Title: I79_010838 ribose-5-phosphate isomerase, Cricetulus griseus [G3HJJ1]

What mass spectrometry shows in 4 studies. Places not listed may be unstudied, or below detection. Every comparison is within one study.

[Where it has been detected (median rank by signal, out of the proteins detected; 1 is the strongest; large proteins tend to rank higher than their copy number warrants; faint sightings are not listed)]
- CHO-K1 cells	#890 of 4400 (3 studies, 530 to 1300)
- CHO-K1GS cells	#1500 of 4700 (1 study)

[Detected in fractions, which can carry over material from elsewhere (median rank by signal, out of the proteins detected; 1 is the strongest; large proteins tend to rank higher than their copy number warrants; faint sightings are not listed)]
- CHO cells, culture medium	#420 of 1400 (1 study)